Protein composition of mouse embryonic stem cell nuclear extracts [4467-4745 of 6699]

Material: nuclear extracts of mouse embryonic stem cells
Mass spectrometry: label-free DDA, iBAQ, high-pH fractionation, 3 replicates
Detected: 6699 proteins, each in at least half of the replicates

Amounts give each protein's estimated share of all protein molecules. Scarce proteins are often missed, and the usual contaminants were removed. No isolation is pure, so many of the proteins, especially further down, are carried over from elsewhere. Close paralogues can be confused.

4467. N-alpha-acetyltransferase 38, NatC auxiliary subunit (Naa38) — 4.1 ppm, detected in 2 of 3, annotated in: cytoplasm and nucleus
4468. Acyl-CoA 6-desaturase (Fads2) — 4.1 ppm, detected in 2 of 3, annotated in: endoplasmic reticulum
4469. Protein DBF4 homolog A (Dbf4) — 4.1 ppm, annotated in: nucleus
4470. RNA-binding motif, single-stranded-interacting protein 1 (Rbms1) — 4.1 ppm, annotated in: nucleus
4471. Transcription factor SPT20 homolog (Supt20h) — 4.1 ppm
4472. Serine/threonine-protein kinase 25 (Stk25) — 4.1 ppm, annotated in: cytoplasm and Golgi
4473. Zinc finger and BTB domain-containing protein 48 (Zbtb48) — 4.1 ppm, annotated in: nucleus and chromosome
4474. Probable ATP-dependent RNA helicase DHX34 (Dhx34) — 4.1 ppm
4475. Pleckstrin homology domain-containing family F member 2 (Plekhf2) — 4.1 ppm, annotated in: early endosome membrane and endoplasmic reticulum
4476. N-acetyltransferase ESCO1 (Esco1) — 4.1 ppm, annotated in: nucleus and chromosome
4477. CDK2-associated and cullin domain-containing protein 1 (Cacul1) — 4.1 ppm, detected in 2 of 3
4478. Vacuolar protein sorting-associated protein 26C (Vps26c) — 4.1 ppm, detected in 2 of 3, annotated in: endosome
4479. PR domain zinc finger protein 1 (Prdm1) — 4.1 ppm, annotated in: nucleus and cytoplasm
4480. NEDD4-binding protein 2-like 2 (N4bp2) — 4.1 ppm
4481. Endoplasmic reticulum lectin 1 (Erlec1) — 4.1 ppm, annotated in: endoplasmic reticulum
4482. Vacuolar protein sorting-associated protein 52 homolog (Vps52) — 4.1 ppm, annotated in: Golgi and endosome membrane
4483. Xaa-Pro aminopeptidase 1 (Xpnpep1) — 4.1 ppm, annotated in: cytoplasm and cytosol
4484. Ubiquitin conjugation factor E4 B (Ube4b) — 4.1 ppm, annotated in: cytoplasm and nucleus
4485. Elongator complex protein 6 (Elp6) — 4.1 ppm, annotated in: cytoplasm and nucleus
4486. Lysosome-associated membrane glycoprotein 2 (Lamp2) — 4.1 ppm, annotated in: lysosome and endosome membrane
4487. SUMO-interacting motif-containing protein 1 (Simc1) — 4.1 ppm, annotated in: nucleus and pml body
4488. Golgi pH regulator (Gpr89) — 4.1 ppm, annotated in: Golgi
4489. Leucine zipper transcription factor-like protein 1 (Lztfl1) — 4.1 ppm, annotated in: cytoplasm
4490. Ceramide synthase 4 (Cers4) — 4.1 ppm, detected in 2 of 3, annotated in: endoplasmic reticulum
4491. SH3 domain-binding protein 4 (Sh3bp4) — 4.1 ppm, annotated in: membrane and clathrin-coated pit
4492. Serine/threonine-protein kinase TBK1 (Tbk1) — 4 ppm, annotated in: cytoplasm
4493. ATP-binding cassette sub-family B member 6 (Abcb6) — 4 ppm, annotated in: cell membrane and mitochondrion
4494. Mitogen-activated protein kinase kinase kinase kinase 3 (Map4k3) — 4 ppm
4495. DNA repair and recombination protein RAD54B (Rad54b) — 4 ppm, annotated in: nucleus
4496. Sulfate transporter (Slc26a2) — 4 ppm, annotated in: cell membrane and apical cell membrane
4497. OTU domain-containing protein 3 (Otud3) — 4 ppm, annotated in: cytoplasm and nucleus
4498. Protein CBFA2T2 (Cbfa2t2) — 4 ppm, annotated in: nucleus
4499. Eukaryotic translation initiation factor 1A (Eif1a) — 4 ppm, detected in 2 of 3, annotated in: cytoplasm
4500. Thimet oligopeptidase (Thop1) — 4 ppm, annotated in: cytoplasm
4501. Protein FRA10AC1 homolog (Fra10ac1) — 4 ppm, annotated in: nucleus
4502. DNA-directed RNA polymerase III subunit RPC3 (Polr3c) — 4 ppm, annotated in: nucleus
4503. D-glucuronyl C5-epimerase (Glce) — 4 ppm, annotated in: Golgi
4504. PHD finger protein 21A (Phf21a) — 4 ppm, annotated in: nucleus
4505. HAUS augmin-like complex subunit 2 (Haus2) — 4 ppm, annotated in: cytoplasm and cytoskeleton
4506. MAP7 domain-containing protein 1 (Map7d1) — 4 ppm, annotated in: cytoplasm and cytoskeleton
4507. Melanoma inhibitory activity protein 2 (Mia2) — 4 ppm, annotated in: endoplasmic reticulum
4508. Neuroplastin (Nptn) — 4 ppm, detected in 2 of 3, annotated in: cell membrane and postsynaptic density
4509. Myoferlin (Myof) — 4 ppm, annotated in: cell membrane and nucleus
4510. Protein CLN8 (Cln8) — 4 ppm, annotated in: endoplasmic reticulum
4511. Cerebellar degeneration-related protein 2 (Cdr2) — 4 ppm
4512. Lariat debranching enzyme (Dbr1) — 4 ppm, annotated in: nucleus
4513. Coiled-coil domain-containing protein 28B (Ccdc28b) — 4 ppm, detected in 2 of 3, annotated in: cytoplasm and cytoskeleton
4514. Centrosomal protein of 85 kDa (Cep85) — 4 ppm, annotated in: cytoplasm and cytoskeleton
4515. Cytochrome c oxidase assembly factor 6 homolog (Coa6) — 4 ppm, annotated in: mitochondrion
4516. Syndecan-1 (Sdc1) — 4 ppm, annotated in: membrane and secreted
4517. Anaphase promoting complex C subunit 15 (Anapc15) — 4 ppm, detected in 2 of 3
4518. Endoplasmic reticulum junction formation protein lunapark (Lnpk) — 4 ppm, annotated in: endoplasmic reticulum
4519. Centrosome and spindle pole associated protein 1 (Cspp1) — 3.9 ppm, annotated in: cytoplasm and cytoskeleton
4520. Medium-chain acyl-CoA ligase ACSF2, mitochondrial (Acsf2) — 3.9 ppm, annotated in: mitochondrion
4521. Protein FAM210A (Fam210a) — 3.9 ppm, annotated in: membrane and mitochondrion
4522. mRNA (2'-O-methyladenosine-N(6)-)-methyltransferase (Pcif1) — 3.9 ppm, annotated in: nucleus
4523. 4-trimethylaminobutyraldehyde dehydrogenase (Aldh9a1) — 3.9 ppm, annotated in: cytoplasm and cytosol
4524. Geranylgeranyl transferase type-2 subunit beta (Rabggtb) — 3.9 ppm
4525. Ferrochelatase, mitochondrial (Fech) — 3.9 ppm, annotated in: mitochondrion
4526. Exocyst complex component 6B (Exoc6b) — 3.9 ppm
4527. Low molecular weight phosphotyrosine protein phosphatase (Acp1) — 3.9 ppm, annotated in: cytoplasm
4528. Phosphoinositide 3-kinase regulatory subunit 4 (Pik3r4) — 3.9 ppm, annotated in: late endosome and cytoplasmic vesicle
4529. E3 ubiquitin-protein ligase UBR5 (Ubr5) — 3.9 ppm, annotated in: nucleus and cytoplasm
4530. LIM domain kinase 2 (Limk2) — 3.9 ppm, annotated in: cytoplasm and cytoskeleton
4531. Atlastin-3 (Atl3) — 3.9 ppm, annotated in: endoplasmic reticulum
4532. Non-homologous end-joining factor 1 (Nhej1) — 3.9 ppm, annotated in: nucleus and chromosome
4533. PX domain-containing protein kinase-like protein (Pxk) — 3.9 ppm, annotated in: cytoplasm and cell membrane
4534. Ferric-chelate reductase 1 (FRRS1) — 3.9 ppm, annotated in: membrane
4535. Methylglutaconyl-CoA hydratase, mitochondrial (Auh) — 3.9 ppm, annotated in: mitochondrion
4536. Nuclear factor of activated T-cells, cytoplasmic 3 (Nfatc3) — 3.9 ppm, annotated in: cytoplasm and nucleus
4537. Zinc-regulated GTPase metalloprotein activator 1 (Zng1) — 3.9 ppm, annotated in: nucleus
4538. Zinc finger and SCAN domain-containing protein 12 (Zscan12) — 3.9 ppm, annotated in: nucleus
4539. Tubulin polyglutamylase complex subunit 1 (Tpgs1) — 3.9 ppm, annotated in: cytoplasm and cytoskeleton
4540. Protein sprouty homolog 2 (Spry2) — 3.9 ppm, annotated in: cytoplasm and cytoskeleton
4541. Mastermind-like protein 1 (Maml1) — 3.9 ppm, annotated in: nucleus
4542. Protein FAM136A (Fam136a) — 3.9 ppm, detected in 2 of 3
4543. E3 ubiquitin-protein ligase RNF6 (Rnf6) — 3.9 ppm, annotated in: nucleus and cytoplasm
4544. Lysosomal acid glucosylceramidase (Gba1) — 3.9 ppm, detected in 2 of 3, annotated in: lysosome
4545. Selenoprotein K (Selenok) — 3.9 ppm, detected in 2 of 3, annotated in: endoplasmic reticulum and cell membrane
4546. Protein YIPF4 (Yipf4) — 3.9 ppm, detected in 2 of 3, annotated in: Golgi
4547. Phosphatidylinositol N-acetylglucosaminyltransferase subunit Q (Pigq) — 3.9 ppm, detected in 2 of 3, annotated in: membrane
4548. Bcl-2-like protein 11 (Bcl2l11) — 3.8 ppm, annotated in: membrane and mitochondrion
4549. Pseudouridylate synthase RPUSD4, mitochondrial (Rpusd4) — 3.8 ppm, annotated in: mitochondrion and nucleus
4550. Homer protein homolog 1 (Homer1) — 3.8 ppm, annotated in: cytoplasm and postsynaptic density
4551. Regulator of G-protein signaling 19 (Rgs19) — 3.8 ppm, detected in 2 of 3, annotated in: membrane
4552. Importin-8 (Ipo8) — 3.8 ppm, annotated in: cytoplasm and nucleus
4553. Mitochondrial thiamine pyrophosphate carrier (Slc25a19) — 3.8 ppm, annotated in: mitochondrion
4554. USP6 N-terminal-like protein (Usp6nl) — 3.8 ppm, annotated in: Golgi and cytoplasmic vesicle
4555. Rho GTPase-activating protein 35 (Arhgap35) — 3.8 ppm, annotated in: cytoplasm and cytoskeleton
4556. Zinc finger SWIM domain-containing protein 1 (Zswim1) — 3.8 ppm
4557. Procollagen-lysine,2-oxoglutarate 5-dioxygenase 1 (Plod1) — 3.8 ppm, annotated in: rough endoplasmic reticulum membrane
4558. Formin-binding protein 1-like (Fnbp1l) — 3.8 ppm, annotated in: cytoplasm and cytoskeleton
4559. Unconventional myosin-X (Myo10) — 3.8 ppm, annotated in: cytoplasm and cytosol
4560. Solute carrier family 12 member 4 (Slc12a4) — 3.8 ppm, annotated in: cell membrane
4561. Myb/SANT-like DNA-binding domain-containing protein 3 (Msantd3) — 3.8 ppm
4562. Armadillo repeat-containing protein 8 (Armc8) — 3.8 ppm, annotated in: nucleus and cytoplasm
4563. RWD domain-containing protein 4 (Rwdd4) — 3.8 ppm
4564. 5'-AMP-activated protein kinase catalytic subunit alpha-1 (Prkaa1) — 3.8 ppm, annotated in: cytoplasm and nucleus
4565. Spermine synthase (Sms) — 3.8 ppm
4566. Dihydroxyacetone phosphate acyltransferase (Gnpat) — 3.8 ppm, annotated in: peroxisome
4567. Predicted gene 14406 (Gm14406) — 3.8 ppm, detected in 2 of 3
4568. Nucleobindin-1 (Nucb1) — 3.8 ppm, annotated in: Golgi and cytoplasm
4569. Tubulin-folding cofactor B (Tbcb) — 3.8 ppm, annotated in: cytoplasm and cytoskeleton
4570. Max-like protein X (Mlx) — 3.8 ppm, annotated in: cytoplasm and nucleus
4571. Required for meiotic nuclear division protein 1 homolog (Rmnd1) — 3.8 ppm, annotated in: mitochondrion
4572. Deoxyhypusine hydroxylase (Dohh) — 3.8 ppm
4573. Platelet-activating factor acetylhydrolase IB subunit alpha1 (Pafah1b3) — 3.7 ppm, annotated in: cytoplasm
4574. Rotatin (Rttn) — 3.7 ppm, detected in 2 of 3, annotated in: cytoplasm and cytoskeleton
4575. tRNA endonuclease ANKZF1 (Ankzf1) — 3.7 ppm, annotated in: cytoplasm
4576. Death-associated protein kinase 1 (Dapk1) — 3.7 ppm
4577. Neurogenic locus notch homolog protein 1 (Notch1) — 3.7 ppm, detected in 2 of 3, annotated in: cell membrane and late endosome membrane
4578. Elongator complex protein 5 (Elp5) — 3.7 ppm, annotated in: nucleus and cytoplasm
4579. Cellular retinoic acid-binding protein 1 (Crabp1) — 3.7 ppm, annotated in: cytoplasm
4580. E3 ubiquitin-protein ligase RNFT1 (Rnft1) — 3.7 ppm, annotated in: early endosome membrane
4581. Centromere protein N (Cenpn) — 3.7 ppm, annotated in: nucleus and chromosome
4582. Protein transport protein Sec24A (Sec24a) — 3.7 ppm, annotated in: cytoplasmic vesicle and copii-coated vesicle membrane
4583. Charged multivesicular body protein 6 (Chmp6) — 3.7 ppm, detected in 2 of 3, annotated in: endomembrane system and endosome membrane
4584. NADH dehydrogenase [ubiquinone] 1 alpha subcomplex assembly factor 3 (Ndufaf3) — 3.7 ppm, annotated in: nucleus and mitochondrion
4585. PACRG-like protein (Pacrgl) — 3.7 ppm
4586. Mitochondrial fission regulator 2 (Mtfr2) — 3.7 ppm, annotated in: mitochondrion
4587. Cytosolic 5'-nucleotidase 3A (Nt5c3a) — 3.7 ppm, annotated in: cytoplasm
4588. Inactive C-alpha-formylglycine-generating enzyme 2 (Sumf2) — 3.7 ppm, annotated in: endoplasmic reticulum
4589. Chromobox protein homolog 6 (Cbx6) — 3.7 ppm, annotated in: nucleus and chromosome
4590. Protein MMS22-like (Mms22l) — 3.7 ppm, annotated in: nucleus and chromosome
4591. Vacuolar fusion protein CCZ1 homolog (Ccz1) — 3.7 ppm, annotated in: lysosome
4592. Zinc finger BED domain-containing protein 6 (Zbed6) — 3.7 ppm, annotated in: nucleus and nucleolus
4593. AH receptor-interacting protein (Aip) — 3.7 ppm, annotated in: cytoplasm
4594. ADP-ribosylation factor GTPase-activating protein 1 (Arfgap1) — 3.7 ppm, annotated in: cytoplasm and Golgi
4595. Conserved oligomeric Golgi complex subunit 4 (Cog4) — 3.7 ppm, annotated in: cytoplasm and cytosol
4596. Gm5239 — 3.7 ppm, detected in 2 of 3
4597. Importin-11 (Ipo11) — 3.7 ppm, annotated in: cytoplasm and nucleus
4598. Glutathione S-transferase LANCL1 (Lancl1) — 3.6 ppm, detected in 2 of 3, annotated in: cytoplasm and cell membrane
4599. Large ribosomal subunit protein bL20m (Mrpl20) — 3.6 ppm, detected in 2 of 3, annotated in: mitochondrion
4600. Ubiquinone biosynthesis protein COQ9, mitochondrial (Coq9) — 3.6 ppm, annotated in: mitochondrion
4601. Superkiller complex protein 3 (Skic3) — 3.6 ppm, annotated in: cytoplasm and nucleus
4602. Thioredoxin, mitochondrial (Txn2) — 3.6 ppm, annotated in: mitochondrion
4603. Tropomodulin-2 (Tmod2) — 3.6 ppm, annotated in: cytoplasm and cytoskeleton
4604. Zinc finger and BTB domain-containing protein 9 (Zbtb9) — 3.6 ppm, annotated in: nucleus
4605. Retinoic acid-induced protein 3 (Gprc5a) — 3.6 ppm, annotated in: cell membrane
4606. Fanconi anemia core complex-associated protein 24 (Faap24) — 3.6 ppm, detected in 2 of 3, annotated in: nucleus
4607. Inactive tyrosine-protein kinase PEAK1 (Peak1) — 3.6 ppm, annotated in: cytoplasm and cytoskeleton
4608. Alpha-1,3-mannosyl-glycoprotein 2-beta-N-acetylglucosaminyltransferase (Mgat1) — 3.6 ppm, annotated in: Golgi and cytoplasm
4609. Protein zwilch homolog (Zwilch) — 3.6 ppm, annotated in: chromosome and centromere
4610. RNA-binding protein Ro60 (RO60) — 3.6 ppm, annotated in: cytoplasm
4611. Legumain (Lgmn) — 3.6 ppm, detected in 2 of 3, annotated in: lysosome
4612. Gamma-tubulin complex component 4 (Tubgcp4) — 3.6 ppm, annotated in: cytoplasm and cytoskeleton
4613. Potassium channel tetramerisation domain containing 17 (Kctd17) — 3.6 ppm
4614. LIM and senescent cell antigen-like-containing domain protein (Lims1) — 3.6 ppm
4615. Rho GTPase-activating protein 21 (Arhgap21) — 3.6 ppm, annotated in: Golgi and cell junction
4616. Zinc finger E-box-binding homeobox 1 (Zeb1) — 3.6 ppm, annotated in: nucleus
4617. Hypoxia-inducible factor 1-alpha inhibitor (Hif1an) — 3.6 ppm, annotated in: nucleus and cytoplasm
4618. E3 ubiquitin-protein ligase Jade-2 (Jade2) — 3.6 ppm
4619. Phosphofurin acidic cluster sorting protein 1 (Pacs1) — 3.6 ppm, annotated in: Golgi
4620. DNA-directed RNA polymerase III subunit RPC9 (Crcp) — 3.6 ppm, annotated in: nucleus and cell membrane
4621. Conserved oligomeric Golgi complex subunit 2 (Cog2) — 3.6 ppm, annotated in: Golgi
4622. UPF0449 protein C19orf25 homolog (Q9D7E4) — 3.5 ppm, detected in 2 of 3
4623. Syntenin-1 (Sdcbp) — 3.5 ppm, annotated in: cell junction and focal adhesion
4624. Mitochondrial genome maintenance exonuclease 1 (Mgme1) — 3.5 ppm, annotated in: mitochondrion
4625. Mitochondrial adenyl nucleotide antiporter SLC25A24 (Slc25a24) — 3.5 ppm, annotated in: mitochondrion
4626. Kinesin light chain 2 (Klc2) — 3.5 ppm, annotated in: cytoplasm and cytoskeleton
4627. Transcription factor E2F5 (E2f5) — 3.5 ppm, annotated in: nucleus
4628. Protein bicaudal D homolog 2 (Bicd2) — 3.5 ppm, annotated in: Golgi and cytoplasm
4629. Paternally-expressed gene 3 protein (Peg3) — 3.5 ppm, annotated in: nucleus and cytoplasm
4630. Gm21994 — 3.5 ppm
4631. Mitotic checkpoint serine/threonine-protein kinase BUB1 (Bub1) — 3.5 ppm, annotated in: nucleus and chromosome
4632. Mitochondrial ribosome-associated GTPase 2 (Mtg2) — 3.5 ppm, detected in 2 of 3
4633. Folylpolyglutamate synthase, mitochondrial (Fpgs) — 3.5 ppm, annotated in: mitochondrion and cytoplasm
4634. Ral GTPase-activating protein subunit beta (Ralgapb) — 3.5 ppm
4635. Deoxynucleoside triphosphate triphosphohydrolase SAMHD1 (Samhd1) — 3.5 ppm, annotated in: nucleus and chromosome
4636. Solute carrier family 38 member 10 (Slc38a10) — 3.5 ppm, annotated in: membrane
4637. Rho guanine nucleotide exchange factor 39 (Arhgef39) — 3.5 ppm, annotated in: cell membrane
4638. E3 ubiquitin-protein transferase MAEA (Maea) — 3.5 ppm, annotated in: cytoplasm and nucleus
4639. Activating signal cointegrator 1 complex subunit 3 (Ascc3) — 3.5 ppm, annotated in: nucleus and cytoplasm
4640. Low-density lipoprotein receptor (Ldlr) — 3.5 ppm, annotated in: cell membrane and membrane
4641. Vasculin-like protein 1 (Gpbp1l1) — 3.5 ppm, annotated in: nucleus
4642. Sarcolemmal membrane-associated protein (Slmap) — 3.5 ppm, annotated in: cell membrane and sarcolemma
4643. Glutamate rich 1 (Erich1) — 3.5 ppm
4644. Sister chromatid cohesion protein DCC1 (DSCC1) — 3.5 ppm, annotated in: nucleus
4645. Homeobox protein Rhox5 (Rhox5) — 3.5 ppm, annotated in: nucleus
4646. Sodium-dependent phosphate transporter 1 (Slc20a1) — 3.5 ppm, annotated in: cell membrane
4647. Fos-related antigen 2 (Fosl2) — 3.5 ppm, annotated in: nucleus
4648. Hypoxanthine-guanine phosphoribosyltransferase (Hprt1) — 3.5 ppm, detected in 2 of 3, annotated in: cytoplasm
4649. Syndecan-4 (Sdc4) — 3.5 ppm, annotated in: membrane and secreted
4650. H(+)/Cl(-) exchange transporter 6 (Clcn6) — 3.5 ppm, annotated in: late endosome membrane
4651. Proton-coupled zinc antiporter SLC30A5 (Slc30a5) — 3.5 ppm, detected in 2 of 3, annotated in: Golgi and cytoplasmic vesicle
4652. Acyl-CoA dehydrogenase family member 11 (Acad11) — 3.5 ppm, annotated in: peroxisome and mitochondrion
4653. RIKEN cDNA 2410002F23 gene (2410002F23Rik) — 3.5 ppm
4654. WD repeat and FYVE domain-containing protein 1 (Wdfy1) — 3.5 ppm, annotated in: early endosome
4655. Guanine nucleotide-binding protein G(q) subunit alpha (Gnaq) — 3.5 ppm, annotated in: cell membrane and Golgi
4656. Sorting nexin-12 (Snx12) — 3.5 ppm, annotated in: membrane
4657. Intraflagellar transport protein 74 homolog (Ift74) — 3.5 ppm, annotated in: cell projection and cilium
4658. Endosome-associated-trafficking regulator 1 (Entr1) — 3.5 ppm, annotated in: cytoplasm and early endosome
4659. Zinc finger CCCH-type antiviral protein 1-like (Zc3hav1l) — 3.5 ppm
4660. Transmembrane protein 245 (Tmem245) — 3.4 ppm, annotated in: membrane
4661. Coiled-coil domain-containing protein 6 (Ccdc6) — 3.4 ppm, annotated in: cytoplasm and cytoskeleton
4662. N-terminal kinase-like protein (Scyl1) — 3.4 ppm, annotated in: cytoplasm and cytoskeleton
4663. Arf-GAP with coiled-coil, ANK repeat and PH domain-containing protein 1 (Acap1) — 3.4 ppm, annotated in: recycling endosome membrane
4664. Alanine--tRNA ligase, mitochondrial (Aars2) — 3.4 ppm, annotated in: mitochondrion
4665. Homeobox protein SIX1 (Six1) — 3.4 ppm, annotated in: nucleus and cytoplasm
4666. Unconventional myosin-IXb (Myo9b) — 3.4 ppm, annotated in: cytoplasm and cell cortex
4667. Enkurin domain-containing protein 1 (Enkd1) — 3.4 ppm, annotated in: cytoplasm and cytoskeleton
4668. DNA-binding protein RFX7 (Rfx7) — 3.4 ppm, annotated in: nucleus
4669. InaD-like protein (Patj) — 3.4 ppm, annotated in: cell junction and tight junction
4670. Sal-like protein 3 (Sall3) — 3.4 ppm, annotated in: nucleus
4671. Regulator of telomere elongation helicase 1 (Rtel1) — 3.4 ppm, annotated in: nucleus
4672. E3 ubiquitin-protein ligase Rnf220 (Rnf220) — 3.4 ppm, annotated in: cytoplasm and nucleus
4673. Peroxynitrite isomerase THAP4 (Thap4) — 3.4 ppm, annotated in: cytoplasm and nucleus
4674. Protein YIPF6 (Yipf6) — 3.4 ppm, detected in 2 of 3, annotated in: Golgi
4675. Zinc finger protein 513 (Znf513) — 3.4 ppm, annotated in: nucleus
4676. Transcription factor SOX-4 (Sox4) — 3.4 ppm, detected in 2 of 3, annotated in: nucleus
4677. MPN domain-containing protein (Mpnd) — 3.4 ppm
4678. Protein phosphatase 1L (Ppm1l) — 3.4 ppm, annotated in: membrane
4679. Microtubule cross-linking factor 1 (Mtcl1) — 3.4 ppm, annotated in: lateral cell membrane and apical cell membrane
4680. Histone-lysine N-methyltransferase KMT5B (Kmt5b) — 3.4 ppm, annotated in: nucleus and chromosome
4681. Golgin subfamily A member 5 (Golga5) — 3.4 ppm, annotated in: Golgi
4682. KN motif and ankyrin repeat domain-containing protein 3 (Kank3) — 3.4 ppm
4683. Flavin reductase (NADPH) (Blvrb) — 3.4 ppm, annotated in: cytoplasm
4684. Casein kinase I isoform gamma-2 (Csnk1g2) — 3.4 ppm, annotated in: cytoplasm and cell cortex
4685. Epidermal growth factor receptor kinase substrate 8-like protein 2 (Eps8l2) — 3.4 ppm, annotated in: cytoplasm and cell projection
4686. Multidrug resistance-associated protein 1 (Abcc1) — 3.4 ppm, annotated in: cell membrane and basolateral cell membrane
4687. Cytohesin-2 (Cyth2) — 3.4 ppm, annotated in: cell membrane and cytoplasm
4688. Proline dehydrogenase 1, mitochondrial (Prodh) — 3.4 ppm, annotated in: mitochondrion
4689. Protein argonaute-1 (Ago1) — 3.4 ppm, annotated in: cytoplasm and p-body
4690. Serine/threonine-protein phosphatase 4 regulatory subunit 1 (Ppp4r1) — 3.4 ppm
4691. Meiosis-specific coiled-coil domain-containing protein MEIOC (Meioc) — 3.4 ppm, annotated in: cytoplasm and nucleus
4692. Calcium-independent phospholipase A2-gamma (Pnpla8) — 3.4 ppm, annotated in: endoplasmic reticulum and mitochondrion
4693. Transcription factor E2F3 (E2f3) — 3.4 ppm, detected in 2 of 3, annotated in: nucleus
4694. COMM domain-containing protein 6 (Commd6) — 3.3 ppm, annotated in: nucleus and cytoplasm
4695. A-kinase anchor protein 17B (Akap17b) — 3.3 ppm, annotated in: nucleus
4696. Ribosome-releasing factor 2, mitochondrial (Gfm2) — 3.3 ppm, annotated in: mitochondrion
4697. Uncharacterized protein C1orf198 homolog (Q8C3W1) — 3.3 ppm, annotated in: cytoplasm
4698. tRNA (adenine(58)-N(1))-methyltransferase catalytic subunit TRMT61A (Trmt61a) — 3.3 ppm, annotated in: nucleus
4699. Histone-lysine N-methyltransferase SMYD3 (Smyd3) — 3.3 ppm, annotated in: cytoplasm and nucleus
4700. Tetratricopeptide repeat protein 27 (Ttc27) — 3.3 ppm
4701. Ataxin 7-like 2 (Atxn7l2) — 3.3 ppm
4702. Protein LZIC (Lzic) — 3.3 ppm, detected in 2 of 3
4703. Zinc finger protein 212 (Zfp212) — 3.3 ppm
4704. Solute carrier family 12 member 9 (Slc12a9) — 3.3 ppm, annotated in: cell membrane and lysosome
4705. Transport and Golgi organization protein 6 homolog (Tango6) — 3.3 ppm, annotated in: membrane
4706. Thymidine kinase, cytosolic (Tk1) — 3.3 ppm, annotated in: cytoplasm
4707. Leukotriene A-4 hydrolase (Lta4h) — 3.3 ppm, annotated in: cytoplasm
4708. Syntaxin-17 (Stx17) — 3.3 ppm, annotated in: endoplasmic reticulum and smooth endoplasmic reticulum membrane
4709. Metalloendopeptidase OMA1, mitochondrial (Oma1) — 3.3 ppm, annotated in: mitochondrion
4710. Centrosomal protein of 128 kDa (Cep128) — 3.3 ppm, annotated in: cytoplasm and cytoskeleton
4711. Nuclear receptor coactivator 6 (Ncoa6) — 3.3 ppm, annotated in: nucleus
4712. 5-cytosine rRNA methyltransferase NSUN4 (Nsun4) — 3.3 ppm, annotated in: mitochondrion
4713. Phosducin-like protein 3 (Pdcl3) — 3.3 ppm, annotated in: cytoplasm and perinuclear region
4714. TBC1 domain family member 31 (Tbc1d31) — 3.3 ppm, annotated in: cytoplasm and cytoskeleton
4715. CDP-diacylglycerol--glycerol-3-phosphate 3-phosphatidyltransferase, mitochondrial (Pgs1) — 3.3 ppm, annotated in: mitochondrion
4716. Pituitary tumor-transforming gene 1 protein-interacting protein (Pttg1ip) — 3.3 ppm, detected in 2 of 3, annotated in: cell membrane and cytoplasm
4717. Protein DENND6A (Dennd6a) — 3.3 ppm, annotated in: recycling endosome and cytoplasm
4718. Transcription factor E4F1 (E4f1) — 3.3 ppm, annotated in: nucleus and nucleoplasm
4719. Exportin-T (Xpot) — 3.3 ppm, annotated in: nucleus and cytoplasm
4720. Solute carrier family 25 member 36 (Slc25a36) — 3.3 ppm, annotated in: mitochondrion
4721. Leucine-rich repeat-containing protein 41 (Lrrc41) — 3.3 ppm
4722. Band 4.1-like protein 3 (Epb41l3) — 3.3 ppm, annotated in: cytoplasm and cytoskeleton
4723. Beta-1,3-galactosyltransferase 6 (B3galt6) — 3.3 ppm, annotated in: Golgi
4724. Histone acetyltransferase KAT2B (Kat2b) — 3.3 ppm, annotated in: nucleus and cytoplasm
4725. ELAV-like protein 3 (Elavl3) — 3.2 ppm
4726. DNA fragmentation factor subunit alpha (Dffa) — 3.2 ppm, annotated in: cytoplasm
4727. Cell adhesion molecule CEACAM1 (Ceacam1/Ceacam2) — 3.2 ppm, detected in 2 of 3, annotated in: cell membrane and lateral cell membrane
4728. CAAX prenyl protease 2 (Rce1) — 3.2 ppm, annotated in: endoplasmic reticulum
4729. Elongator complex protein 4 (Elp4) — 3.2 ppm, annotated in: cytoplasm and nucleus
4730. B9 domain-containing protein 1 (B9d1) — 3.2 ppm, annotated in: cytoplasm and cytoskeleton
4731. Zinc finger and BTB domain-containing protein 22 (Zbtb22) — 3.2 ppm, annotated in: nucleus
4732. Calcium-binding and coiled-coil domain-containing protein 2 (Calcoco2) — 3.2 ppm, annotated in: cytoplasm and perinuclear region
4733. non-specific serine/threonine protein kinase (Trp53rkb) — 3.2 ppm
4734. Mitochondrial adenyl nucleotide antiporter SLC25A25 (Slc25a25) — 3.2 ppm, annotated in: mitochondrion
4735. Acyl-coenzyme A thioesterase 1 (Acot1/Acot2) — 3.2 ppm, annotated in: cytoplasm and cytosol
4736. Zinc finger and BTB domain-containing protein 45 (Zbtb45) — 3.2 ppm, annotated in: nucleus
4737. Protein unc-45 homolog A (Unc45a) — 3.2 ppm, annotated in: cytoplasm and perinuclear region
4738. Proton-coupled zinc antiporter SLC30A9, mitochondrial (Slc30a9) — 3.2 ppm, annotated in: mitochondrion and nucleus
4739. Histone-lysine N-methyltransferase 2C (Kmt2c) — 3.2 ppm, annotated in: nucleus
4740. 3-mercaptopyruvate sulfurtransferase (Mpst) — 3.2 ppm, annotated in: cytoplasm and mitochondrion
4741. Cohesin subunit SA-3 (Stag3) — 3.2 ppm, annotated in: nucleus and chromosome
4742. Trans-Golgi network integral membrane protein 2 (Tgoln2) — 3.2 ppm, annotated in: cell membrane and Golgi
4743. Iron-sulfur cluster transfer protein NUBPL (Nubpl) — 3.2 ppm, annotated in: mitochondrion
4744. Transmembrane protein 263 (Tmem263) — 3.2 ppm, detected in 2 of 3, annotated in: membrane
4745. DNA damage-binding protein 2 (Ddb2) — 3.2 ppm, annotated in: nucleus and chromosome